## PP_2792 DUF6285 domain-containing protein in Pseudomonas putida [Q88J57]

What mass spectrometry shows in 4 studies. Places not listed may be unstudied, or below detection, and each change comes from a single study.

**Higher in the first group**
* Pseudomonas putida KT2440 engineered strain 2595 | 24 h vs 8 h in deepwell plates | quantified only in deepwell 24 h (n=3)
* Pseudomonas putida KT2440 engineered strain 2595 | 48 h vs 8 h in deepwell plates | quantified only in deepwell 48 h (n=3)
* Pseudomonas putida KT2440 engineered strain 2595 | 24 h vs 8 h in tubes | quantified only in tube 24 h (n=3)
* Pseudomonas putida KT2440 engineered strain 2595 | 48 h vs 8 h in tubes | quantified only in tube 48 h (n=3)
* Pseudomonas putida KT2440 isoprenol-producing CRISPRi strains | CRISPRi of PP_0812, PP_0815 vs control strain | 2.8× (n=3)
* Pseudomonas putida KT2440 isoprenol-producing CRISPRi strains | CRISPRi of PP_0812, PP_1769 vs control strain | 2.7× (n=3)
* Pseudomonas putida KT2440 isoprenol-producing CRISPRi strains | CRISPRi of PP_0812, PP_4189 vs control strain | 2× (n=3)
* Pseudomonas putida KT2440 isoprenol-producing CRISPRi strains | CRISPRi of PP_0813, PP_0815, PP_1317 vs control strain | 3.4× (n=3)
* Pseudomonas putida KT2440 CRISPRi strains engineered for isoprenol production | CRISPRi PP_0368+PP_0437 vs control strain | 3× (n=3)
* Pseudomonas putida KT2440 CRISPRi strains engineered for isoprenol production | CRISPRi PP_0368+PP_0528+PP_0812 vs control strain | 2× (n=3)
* Pseudomonas putida KT2440 CRISPRi strains engineered for isoprenol production | CRISPRi PP_0368+PP_0751+PP_0812+PP_0815 vs control strain | 6× (n=3)
* Pseudomonas putida KT2440 CRISPRi strains engineered for isoprenol production | CRISPRi PP_0368+PP_0751+PP_0812 vs control strain | 3.7× (n=3); this study has 18 more such comparisons

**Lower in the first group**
* engineered Pseudomonas putida KT2440 strain 2162 cells | fleQ deletion vs parent strain | 1.8× (n=4)
* engineered Pseudomonas putida KT2440 strain 2162 cells | gacA deletion vs parent strain | 1.7× (n=4)
* Pseudomonas putida KT2440 cells | 0.5 uM PQQ vs DMSO, start-phase culture | quantified only in DMSO start (n=4)